I79_019313 (DNA polymerase), Cricetulus griseus

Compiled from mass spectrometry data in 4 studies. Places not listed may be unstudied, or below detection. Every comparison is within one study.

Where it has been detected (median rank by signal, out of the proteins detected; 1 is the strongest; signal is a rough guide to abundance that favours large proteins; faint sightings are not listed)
CHO-K1 cells: no. 1000 of 4400 (3 studies, 480 to 1500)
CHO-K1GS cells: no. 2000 of 4700 (1 study)

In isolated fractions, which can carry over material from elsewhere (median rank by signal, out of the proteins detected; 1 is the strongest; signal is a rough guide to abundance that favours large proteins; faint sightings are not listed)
CHO cells, subcellular fractions pooled: no. 1200 of 4600 (1 study)